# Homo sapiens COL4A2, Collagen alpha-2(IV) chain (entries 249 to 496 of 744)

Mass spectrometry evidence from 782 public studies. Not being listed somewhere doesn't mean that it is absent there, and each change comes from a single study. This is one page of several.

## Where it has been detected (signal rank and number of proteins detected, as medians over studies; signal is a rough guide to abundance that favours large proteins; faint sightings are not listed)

  podocytes [#1300 of 2700 (2 studies, 1300 to 1400)]
  lymph node [#1200 of 2000 (1 study)]
  synovial fibroblasts [#2000 of 6000 (1 study)]
  gingiva [#1000 of 1400 (1 study)]
  intestinal organoid monolayers (Homo sapiens with microbial community) [#2100 of 6300 (1 study)]
  bone marrow mesenchymal stromal cells [#1800 of 4800 (2 studies, 1800 to 1900)]
  CuFi-5 cells [#1600 of 3700 (1 study)]
  pleura [#2000 of 5500 (1 study)]
  cholangiocytes [#2300 of 7500 (1 study)]
  Hs 578T cells [#2000 of 5600 (2 studies, 1800 to 2300)]
  myoblasts [#1600 of 3400 (1 study)]
  Huh7 cells (Homo sapiens with Zika virus) [#1200 of 1800 (1 study)]
  NCI-H1568 cells [#2300 of 7200 (1 study)]
  iPSC-derived cardiac cells [#2300 of 6800 (1 study)]
  right atrium [#2000 of 5300 (1 study)]
  OVSAHO cells [#2000 of 5000 (1 study)]
  pericytes (Homo sapiens with Human immunodeficiency virus 1 with Severe acute respiratory syndrome coronavirus 2) [#2300 of 6500 (1 study)]
  hippocampal graft (Homo sapiens with Mus musculus) [#2400 of 7600 (1 study)]
  Huh7 cells (Homo sapiens with Poliovirus) [#1200 of 1800 (1 study)]
  Purkinje cells [#1600 of 3400 (1 study)]
  KURAMOCHI cells [#2000 of 5100 (1 study)]
  skin tumor [#2300 of 6500 (1 study)]
  lung microvascular endothelial cells [#1900 of 4600 (1 study)]
  SKOV3-IP1 cells [#2300 of 6300 (1 study)]
  HT-1080 cells [#2600 of 8200 (3 studies, 2300 to 2800)]
  U2OS cells [#2500 of 7000 (10 studies, middle half 1500 to 3300)]
  HFF-1 cells (Homo sapiens with Human betaherpesvirus 5) [#2100 of 5100 (1 study)]
  myotubes [#1500 of 2500 (1 study)]
  HFFF-TERT fibroblasts (Homo sapiens with Human betaherpesvirus 5) [#2500 of 7000 (2 studies, 2400 to 2500)]
  teratoma [#1700 of 3400 (1 study)]
  pancreatic β-like cell spheroids [#1400 of 2400 (1 study)]
  coronary artery smooth muscle cells [#1800 of 3600 (2 studies, 1600 to 2000)]
  iPSC-derived astrocytes (Homo sapiens with JC polyomavirus) [#2600 of 7600 (1 study)]
  pericytes [#2400 of 6500 (1 study)]
  ERα-CALUX cells [#2100 of 4700 (1 study)]
  mesangial cells [#2500 of 6800 (1 study)]
  right ventricle myocardium [#1600 of 2600 (1 study)]
  myoblasts (Homo sapiens with Zika virus) [#1800 of 3300 (1 study)]
  iPSC-derived cardiomyocyte differentiation culture [#2000 of 4400 (1 study)]
  diffuse intrinsic pontine glioma cells [#1900 of 3800 (1 study)]
  keratinocytes [#2100 of 4400 (2 studies, 1400 to 2700)]
  KGN cells [#2100 of 4600 (2 studies, 1700 to 2500)]
  WI-38 cells [#1600 of 2500 (1 study)]
  BT-549 cells [#2600 of 7000 (3 studies, 2500 to 2700)]
  HFFF-TERT fibroblasts (Homo sapiens with human cytomegalovirus) [#2400 of 5800 (1 study)]
  tumor interstitial fluid [#1500 of 2200 (1 study)]
  MO3.13 cells [#1800 of 3200 (1 study)]
  dermal microvascular endothelial cells [#2600 of 6700 (2 studies, 1800 to 3400)]
  brain microvascular endothelial cells [#2200 of 4900 (5 studies, 1800 to 2500)]
  left atrium [#2300 of 5300 (1 study)]
  hepatocyte-like cells [#1900 of 3300 (1 study)]
  frontal lobe [#1800 of 3000 (1 study)]
  Caki-2 cells [#1900 of 3300 (1 study)]
  HFFF2 cells (Homo sapiens with Human betaherpesvirus 5) [#2700 of 6800 (1 study)]
  ACHN cells [#2000 of 3400 (1 study)]
  hTERT-BJ-5ta fibroblasts [#1600 of 2300 (1 study)]
  RD cells (Homo sapiens with Enterovirus A71) [#1700 of 2600 (1 study)]
  D283 Med cells [#3300 of 9600 (1 study)]
  frontal cortex [#2400 of 5100 (2 studies, 2100 to 2700)]
  A375 cells [#2700 of 6100 (11 studies, middle half 1700 to 2800)]
  neural stem cells [#3200 of 8400 (2 studies, 3000 to 3300)]
  mesenchymal stem cells [#2900 of 6900 (2 studies, 2700 to 3000)]
  hepatic progenitor cells [#2000 of 3400 (1 study)]
  TIG-3 cells [#2800 of 6700 (1 study)]
  iPSC-derived midbrain progenitor cells [#2900 of 6700 (1 study)]
  pelvis bone marrow [#2600 of 5500 (1 study)]
  bronchial epithelial cells [#2200 of 3700 (1 study)]
  HLE-B3 cells [#2400 of 4600 (1 study)]
  HK-2 cells (Homo sapiens with Severe acute respiratory syndrome coronavirus 2) [#2400 of 4300 (1 study)]
  osteoblasts [#3000 of 7100 (1 study)]
  Huh7 cells (Homo sapiens with Severe acute respiratory syndrome coronavirus 2) [#2300 of 4200 (1 study)]
  vertebra [#2800 of 5700 (1 study)]
  pelvis [#2700 of 5400 (1 study)]
  trophectoderm stem cells [#2000 of 3000 (1 study)]
  neural progenitor cells [#3200 of 7500 (2 studies, 2100 to 4300)]
  A431 cells [#3300 of 8000 (2 studies, 2300 to 4300)]
  muscle-tendon tissue [#2000 of 3000 (1 study)]
  RD cells [#3300 of 7700 (2 studies, 1500 to 5000)]
  LX-2 cells [#3200 of 7300 (2 studies, 2400 to 4100)]
  KYSE-270 cells [#3500 of 8300 (1 study)]
  hCMEC/D3 cells [#2800 of 5500 (2 studies, 2000 to 3700)]
  MD55A3 cells [#3400 of 7700 (1 study)]
  WM239A cells [#3300 of 7200 (1 study)]
  RH36 cells [#2500 of 4300 (1 study)]
  DKFZ-BT40 cells [#2900 of 5600 (1 study)]
  N/TERT-1 keratinocytes [#3300 of 6900 (1 study)]
  intracellular in epithelial cells (Pseudomonas aeruginosa with Homo sapiens) [#2600 of 4200 (1 study)]
  Huh7 cells [#3100 of 6200 (3 studies, 1300 to 6800)]
  HMC3 cells [#3500 of 8100 (2 studies, 3400 to 3700)]
  PC-3 cells [#3400 of 7600 (3 studies, 2200 to 5100)]
  fibroblasts (Homo sapiens with human cytomegalovirus) [#3200 of 6600 (1 study)]
  GSC456 glioblastoma stem cells [#3300 of 7000 (1 study)]
  HCT116 cells [#4000 of 9900 (2 studies, 3900 to 4000)]
  stem cell-derived islets [#2700 of 4700 (1 study)]
  osteosarcoma cells [#3400 of 7100 (1 study)]
  Flp-In T-REx 293 cells [#3700 of 8300 (1 study)]
  HUVEC-CS cells [#3100 of 5900 (1 study)]
  Caki-1 cells [#2400 of 3400 (1 study)]
  SK-MEL-239 cells [#2800 of 4700 (1 study)]
  BeWo b30 cells [#2600 of 4000 (1 study)]
  embryoid bodies [#3500 of 7200 (1 study)]
  pheochromocytoma cells [#2500 of 3600 (1 study)]
  colon organoids [#3100 of 5400 (2 studies, 2200 to 3900)]
  MDA-MB-231 cells [#3400 of 6400 (11 studies, middle half 2800 to 4700)]
  HFFF2 cells [#3500 of 6700 (1 study)]
  SCC13 cells [#2800 of 4400 (1 study)]
  Ewing sarcoma xenograft tumors (Homo sapiens with Mus musculus) [#3200 of 5600 (1 study)]
  occipital cortex [#2700 of 3800 (1 study)]
  bone marrow mesenchymal stem cells [#3600 of 7100 (1 study)]
  DKFZ-BT66 cells [#3300 of 5700 (1 study)]
  tumor pericytes [#3200 of 5600 (1 study)]
  NIH:OVCAR-3 cells [#3000 of 4900 (1 study)]
  intestinal epithelial cell monolayers [#3300 of 5500 (1 study)]
  urothelial cells (Homo sapiens with BK polyomavirus) [#3800 of 7500 (1 study)]
  iPSC-derived retinal pigment epithelium [#3900 of 7600 (1 study)]
  skin fibroblasts [#3400 of 5700 (3 studies, 890 to 5000)]
  urothelial cells [#3900 of 7500 (1 study)]
  iPSC-derived dopaminergic neurons [#4300 of 8800 (1 study)]
  A549-ACE2 cells (Homo sapiens with Severe acute respiratory syndrome-related coronavirus) [#3200 of 4800 (1 study)]
  OECM-1 cells [#3900 of 6700 (1 study)]
  foreskin fibroblasts [#4000 of 7200 (1 study)]
  low-grade serous ovarian carcinoma cell lines [#3500 of 5500 (1 study)]
  22Rv1 cells [#3400 of 5000 (2 studies, 3300 to 3500)]
  PEO1 cells [#3800 of 6300 (1 study)]
  embryonic stem cells [#4000 of 6900 (3 studies, 2900 to 4100)]
  HEK293 cells [#4200 of 7400 (16 studies, middle half 3500 to 4800)]
  K029A cells [#3800 of 6300 (1 study)]
  SK-N-BE(2) cells [#3800 of 6000 (1 study)]
  gingival fibroblasts (Homo sapiens with Human alphaherpesvirus 1) [#3500 of 5200 (1 study)]
  SH-SY5Y cells [#4400 of 8000 (4 studies, 3200 to 5700)]
  induced pluripotent stem cells [#4400 of 7800 (9 studies, middle half 3600 to 4600)]
  GAMG cells [#4300 of 7400 (1 study)]
  BJ-5ta cells [#4100 of 6400 (1 study)]
  vertebra bone marrow [#3800 of 5400 (1 study)]
  MCF10A cells [#4400 of 7300 (2 studies, 4200 to 4500)]
  cancer-associated fibroblasts [#4200 of 6700 (2 studies, 3600 to 4900)]
  organotypic epidermis [#4200 of 6700 (1 study)]
  HaCaT cells (Homo sapiens with Human alphaherpesvirus 1) [#4200 of 6600 (1 study)]
  DAOY cells [#4400 of 7000 (1 study)]
  HEK293T cells [#4700 of 8100 (8 studies, middle half 4200 to 5400)]
  OVCAR-8 cells [#4300 of 6600 (1 study)]
  SK-MEL-147 cells [#4700 of 8000 (1 study)]
  MFM223 and MDA-MB-231 cells [#4400 of 6900 (1 study)]
  HEK293 Flp-In cells [#5000 of 8400 (1 study)]
  HFF-1 cells [#4600 of 7200 (2 studies, 3500 to 5700)]
  1BR3-hTERT cells [#4700 of 7400 (1 study)]
  1321N1 cells [#5700 of 11000 (1 study)]
  HaCaT cells [#5000 of 8100 (2 studies, 3900 to 6100)]
  jejunal mucosa [#4500 of 6400 (1 study)]
  SNU-423 cells [#4600 of 6600 (1 study)]
  giant cell tumor of bone cells [#4700 of 7000 (1 study)]
  A549 cells (Homo sapiens with Influenza A virus) [#5200 of 8600 (1 study)]
  A549 cells [#5000 of 7700 (6 studies, 2400 to 6400)]
  IMR-90 cells [#5100 of 7500 (1 study)]
  293T cells [#5100 of 7600 (1 study)]
  T-REx-293 cells [#5600 of 8900 (1 study)]
  293T cells (Homo sapiens with Severe acute respiratory syndrome coronavirus 2) [#5100 of 7600 (1 study)]
  MIA PaCa-2 cells [#5600 of 8600 (1 study)]
  iPSC-derived macrophages [#6000 of 9100 (1 study)]
  Merkel cell carcinoma xenograft tumor (Homo sapiens with Mus musculus) [#7000 of 11000 (1 study)]

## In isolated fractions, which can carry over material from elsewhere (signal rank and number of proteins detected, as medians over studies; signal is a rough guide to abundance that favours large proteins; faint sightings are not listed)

  kidney tubulointerstitium, extracellular matrix-enriched fraction [#4 of 1500 (1 study)]
  prefrontal cortex, extracellular matrix [#2 of 350 (1 study)]
  cerebellum, extracellular matrix [#3 of 390 (1 study)]
  hippocampus, extracellular matrix [#4 of 500 (1 study)]
  glomerulus, extracellular matrix-enriched fraction [#7 of 1100 (1 study)]
  stem cells from human exfoliated deciduous teeth, culture medium [#10 of 2100 (1 study)]
  cerebral cortex, microvessels [#21 of 6100 (1 study)]
  adipocytes, culture medium [#16 of 1600 (1 study)]
  iPSC-derived cardiac fibroblast matrix, decellularized extracellular matrix [#39 of 5700 (1 study)]
  RPE-1 cells, cell-derived extracellular matrix [#21 of 1200 (1 study)]
  brain tumor, extracellular matrix [#12 of 340 (1 study)]
  endometrial stromal cells, culture medium [#17 of 620 (1 study)]
  blood vessel organoids, secretome [#18 of 510 (1 study)]
  1411H cells, culture medium [#28 of 990 (1 study)]
  cancer-associated fibroblasts, culture medium [#58 of 4100 (1 study)]
  HEK293 cells, culture medium [#46 of 2500 (1 study)]
  kidney tubulointerstitium, cellular fraction [#41 of 2000 (1 study)]
  MDA-MB-231 cells, extracellular vesicles [#43 of 1900 (3 studies, 41 to 460)]
  WI-26 fibroblasts, culture medium [#45 of 2000 (1 study)]
  ASC52telo cells, extracellular vesicles [#63 of 3700 (1 study)]
  lung scaffold, decellularized extracellular matrix [#23 of 480 (1 study)]
  brain microvessels, microvessels [#44 of 1600 (1 study)]
  bone marrow mesenchymal stromal cells, culture medium [#36 of 1100 (2 studies, 30 to 43)]
  parietal cortex, extracellular matrix [#30 of 590 (1 study)]
  lung, extracellular matrix [#23 of 320 (1 study)]
  RPE1 cells, DNA-protein cross-links [#61 of 2200 (1 study)]
  IMR-90 cells, culture medium [#22 of 270 (1 study)]
  HUVEC, extracellular matrix deposit [#55 of 1700 (1 study)]
  NB-19 cells, culture medium [#37 of 750 (1 study)]
  Kelly cells, culture medium [#36 of 690 (1 study)]
  placenta, extracellular matrix [#46 of 1100 (1 study)]
  fibroblasts, culture medium [#34 of 510 (2 studies, 30 to 38)]
  HCC4006 cells, culture medium [#45 of 850 (1 study)]
  endometrial tumor, extracellular vesicles [#49 of 900 (1 study)]
  iPSC-derived astrocytes, culture medium [#95 of 3100 (1 study)]
  lung, insoluble fraction [#63 of 1400 (1 study)]
  dental pulp stem cells, culture medium [#85 of 2300 (1 study)]
  palmar fascia, decellularized extracellular matrix [#37 of 430 (1 study)]
  dermal fibroblasts, extracellular matrix [#69 of 1400 (1 study)]
  RL95-2 cells, extracellular vesicles [#71 of 1400 (1 study)]
  prefrontal cortex, small extracellular vesicles [#48 of 510 (1 study)]
  lung, extracellular vesicles [#100 of 1800 (1 study)]
  Man-13 embryonic stem cells, culture medium [#120 of 2300 (1 study)]
  dermal fibroblasts, microfibrils [#41 of 270 (1 study)]
  bone marrow mesenchymal stem cells, culture medium [#71 of 760 (2 studies, 31 to 110)]
  cardiac fibroblasts, culture medium [#33 of 160 (1 study)]
  JEG-3 cells, extracellular vesicles [#100 of 1600 (1 study)]
  mesenchymal stem cells, culture medium [#81 of 950 (1 study)]
  amniotic mesenchymal stem cells, culture medium [#90 of 970 (1 study)]
  HNSCC cell lines, culture medium [#170 of 3000 (1 study)]
  JEG-3 cells, extracellular vesicles (Homo sapiens with Zika virus) [#130 of 1600 (1 study)]
  vascular smooth muscle cells, extracellular matrix [#74 of 480 (1 study)]
  dermis, guanidine-extractable matrix [#41 of 140 (1 study)]
  engineered vascular tissue, ECM-enriched extract (guanidine) [#310 of 7800 (1 study)]
  LAPC-4 cells, extracellular vesicles [#270 of 5600 (1 study)]
  spinal cord, insoluble fraction [#95 of 690 (1 study)]
  iPSC-derived cardiomyocytes, culture medium [#150 of 1500 (1 study)]
  cardiac progenitor cells, extracellular vesicles [#130 of 960 (2 studies, 60 to 200)]
  HBEC34-KT cells, culture medium [#160 of 1400 (1 study)]
  cingulate gyrus, sarkosyl-insoluble fraction [#140 of 1100 (1 study)]
  omentum, extracellular matrix [#120 of 730 (1 study)]
  Expi293F cells, extracellular vesicles [#230 of 2900 (1 study)]
  cerebral cortex, insoluble fraction [#150 of 1200 (1 study)]
  A431 cells, culture medium [#150 of 1100 (1 study)]
  lung fibroblasts, extracellular matrix [#130 of 850 (1 study)]
  adipocytes, mitochondria [#200 of 2000 (1 study)]
  HUVEC, culture medium [#250 of 3100 (1 study)]
  786-O cells, extracellular vesicles [#120 of 690 (1 study)]
  U2OS cells, SDS-insoluble fraction [#150 of 1000 (1 study)]
  cerebral organoids, extracellular vesicles [#180 of 1300 (1 study)]
  urine, extracellular vesicles [#270 of 2800 (2 studies, 240 to 310)]
  MRC-5 cells, extracellular vesicles [#150 of 860 (2 studies, 98 to 210)]
  mesenchymal stromal cells, extracellular vesicles [#260 of 2200 (1 study)]
  HEK293T cells, culture medium [#220 of 1600 (1 study)]
  hTERT-RPE1 cells, culture medium [#130 of 540 (1 study)]
  skin, soluble ECM extract [#150 of 700 (1 study)]
  U2OS cells, mitochondria [#270 of 2100 (1 study)]
  glioblastoma cells, culture medium [#300 of 2300 (2 studies, 260 to 330)]
  keratinocytes, culture medium [#240 of 1400 (2 studies, 12 to 460)]
  MDA-MB-231 cells, culture medium [#340 of 2700 (3 studies, 240 to 380)]
  frontal cortex, extracellular matrix [#200 of 900 (1 study)]
  kidney organoids, extracellular matrix [#410 of 3500 (1 study)]
  T24 cells, extracellular matrix [#210 of 880 (1 study)]
  adipose-derived mesenchymal stromal cells, culture medium [#210 of 880 (3 studies, 170 to 220)]
  dermis, salt-extractable matrix [#190 of 640 (1 study)]
  vascular smooth muscle cells, extracellular vesicles [#500 of 3900 (1 study)]
  brain, extracellular matrix [#280 of 1200 (1 study)]
  aorta, whole extract [#290 of 1200 (1 study)]